Title: XELAEV_18022830mg – Aspartate aminotransferase in Xenopus laevis

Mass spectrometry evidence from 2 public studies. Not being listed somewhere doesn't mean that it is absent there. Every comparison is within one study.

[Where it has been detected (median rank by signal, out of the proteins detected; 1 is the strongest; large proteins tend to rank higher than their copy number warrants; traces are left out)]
  oocytes	rank 220 of 5100 (1 study)
  D11 blastomere	rank 120 of 430 (1 study)

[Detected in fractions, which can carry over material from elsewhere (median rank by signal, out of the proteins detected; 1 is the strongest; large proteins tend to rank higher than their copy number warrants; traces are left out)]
  D11 blastomere, aspirated subcellular portion	rank 77 of 1200 (1 study)